# Protein abundance in the right ventricle of juvenile rats after sham surgery, pulmonary artery banding, or banding with cell therapy (1 to 332 of 998)

Young male athymic (nude) rats underwent either sham surgery or banding of the pulmonary artery, which raises the pressure the right ventricle must pump against and drives hypertrophy and failure. Two weeks after banding, some animals received injections into the right ventricular free wall of human bone marrow mesenchymal stromal cells or of human cardiac c-kit-positive progenitor cells from neonatal or child donors, some of them electrically stimulated beforehand, while others received saline. The athymic strain lacks T cells and so tolerates the human cells. Right ventricles were collected six weeks after surgery, and all groups are pooled here.

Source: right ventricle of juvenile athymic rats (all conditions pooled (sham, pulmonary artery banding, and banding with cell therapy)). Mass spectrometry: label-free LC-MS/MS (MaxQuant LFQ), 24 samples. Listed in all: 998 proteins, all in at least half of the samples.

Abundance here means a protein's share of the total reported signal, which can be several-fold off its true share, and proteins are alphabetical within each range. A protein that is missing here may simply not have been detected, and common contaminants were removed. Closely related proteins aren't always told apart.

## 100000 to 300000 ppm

- Myh6

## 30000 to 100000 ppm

- Myh7

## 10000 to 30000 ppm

- Aco2
- Alb
- Atp2a2
- Atp5f1a
- Atp5f1b
- Ckm
- Gapdh
- Idh2
- Ldhb
- Mb
- Mdh2
- Mybpc3
- Myl2
- Myl3
- Slc25a4
- Tpm1

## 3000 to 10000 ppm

- Acaa2
- Acadl
- Acat1
- Actn4
- Aldoa
- Atp5f1c
- Atp5pb
- Atp5pd
- Atp5po
- Ckmt2
- Cox4i1
- Cryab
- Cs
- Cycs
- Des
- Fabp3
- Got2
- Hadha
- Hba1
- Hbb
- Hspd1
- Ldha
- Mdh1
- Ndufs1
- Ogdh
- Pgk1
- Pkm
- Sdha
- Slc25a3
- Tnni3
- Tnnt2
- Uqcrc1
- Uqcrc2

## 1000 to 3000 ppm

- A1i3
- Acadm
- Acads
- Acadvl
- Acsl1
- Actb
- Actn1
- Akr1b1
- Aldh2
- Aldh6a1
- Atp1a1
- Atp5f1d
- Atp5pf
- Capg
- Casq2
- Cox5a
- Cox5b
- Cox6c2
- Cox7a2
- Cpt1b
- Csrp3
- Dlat
- Dld
- Dlst
- Echs1
- Eef1a2
- Eno1
- Etfa
- Etfb
- Etfdh
- Fabp4
- Fh
- Flnc
- Got1
- Gpi
- H1-4
- H2aj/H2ac25
- H2bc1
- Hadh
- Hadhb
- Hk1
- Hsp90ab1
- Hspa8
- Hspa9
- Hspb6
- Idh3a
- Immt
- Itga7
- Ivd
- Mt-co2
- Ndufa10
- Ndufs2
- Nexn
- Nme2
- Oxct1
- P56571 ES1 protein homolog, mitochondrial
- Pdha1
- Pdhb
- Pdlim5
- Pebp1
- Pgam2
- Plec
- Pygm
- Slc25a5
- Sptan1
- Suclg1
- Tf
- Tpm3
- Tuba1a/Tuba3a
- Tubb4b
- Tufm
- Uqcrfs1
- Vcl
- Vdac1
- Vim

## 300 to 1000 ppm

- A1m
- Acad9
- Acot2/Acot1
- Acsf2
- Ahsg
- Aifm1
- Ak1
- Anxa2
- Anxa5
- Anxa6
- Atp1b1
- Atp5me
- Atp5mf
- Atp5mk
- Bcat2
- C3
- Calm3/Calm2/Calm1
- Cav1
- Cavin1
- Cavin2
- Cd36
- Cisd1
- Ckb
- Cltc
- Coq9
- Cox6a1
- Cpt2
- Crat
- Crip2
- Dcn
- Dhrs4
- Dmd
- Ech1
- Eci1
- Eci2
- Eef2
- Eno3
- Fam162a
- Fhl1
- Fhl2
- Glud1
- Gstm2
- H3-3b
- H4c2
- Hint1
- Hpx
- Hsd17b10
- Hsdl2
- Hspb1
- Hspe1
- Idh3B
- Idh3g
- Lgals1
- Lmna
- Lrpprc
- Lum
- Maoa
- Mapk14
- Mccc2
- Mpc1
- Mt-nd5
- Myh9
- Ndufa5
- Ndufa9
- Ndufs4
- Ndufs6
- Ndufv2
- Opa1
- Park7
- Pcca
- Pccb
- Pdia3
- Pfkm
- Pgm1
- Phb1
- Phb2
- Pln
- Ppia
- Prdx1
- Prdx2
- Prdx3
- Prdx5
- Prdx6
- Pygb
- Rplp2
- Ryr2
- Sdhb
- Serpina1
- Serpina3k
- Slc25a11
- Slc25a20
- Sod1
- Sod2
- Tmsb4x
- Tpi1
- Trim72
- Tuba4a
- Uba52/Rps27a/Ubb/…
- Uqcrq
- Vcp
- Vdac2
- Vdac3
- Ywhae
- Ywhah

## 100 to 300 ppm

- Ak4
- Akr1c15
- Aldh4a1
- Aldh5a1
- Aldh9a1
- Apoa1
- Apoa4
- Arhgdia
- Atp5mg
- Bdh1
- Bgn
- Bsg
- C1qbp
- Calr
- Cap2
- Capzb
- Cat
- Cfl1
- Coq8a
- Cox6a2
- Dbi
- Ddah1
- Ddt
- Decr1
- Dpysl2
- Dstn
- Dync1h1
- Eef1a1
- Eef1g
- Ehd1
- Ehd2
- Eif3a
- Eif5a
- Fga
- Fgb
- Fkbp1a
- Gc
- Gda
- Gdi2
- Gnb2/Gnb4
- Gpd1
- Gpx1
- Gsn
- Hibadh
- Hibch
- Hmgb1
- Hnrnpa2b1
- Hnrnpa3
- Hnrnpk
- Hprt1
- Hspa5
- Hspb2
- Igg-2a
- Jup
- Lamb2
- Letm1
- Lmnb1
- Macrod1
- Mccc1
- Mif
- Mpc2
- Mpst
- Msn
- Mt-nd4
- Mug1
- Myl6
- Ndrg2
- Ndufa11
- Ndufb1
- Ndufv3
- Nfs1
- P01836 Ig kappa chain C region, A allele
- P08932 T-kininogen 2
- P11517 Hemoglobin subunit beta-2
- P4hb
- Pdk2
- Pdlim1
- Pfn1
- Pgam1
- Ppp1cb/Ppp1ca/Ppp1cc
- Prelp
- Prkar1a
- Psma4
- Rab1b
- Ran/Rasl2-9
- Samm50
- Septin7
- Serpina3l
- Serpinh1
- Sh3kbp1
- Sorbs2
- Spryd4
- Timm13
- Tmod1
- Tpp2
- Tubb5
- Txn
- Uqcrh
- Usp48
- Wdr1
- Xirp2
- Ywhaz

Cardiac myosin heavy chains, ventricular myosin light chains, cardiac troponins, myoglobin and enzymes of oxidative phosphorylation, the citric acid cycle and fatty acid oxidation rank highest, as expected for working heart muscle. Albumin and hemoglobin reflect blood left in the tissue despite flushing, and beta-myosin (Myh7) is partly contributed by the banded hearts, where its expression rises with pressure overload.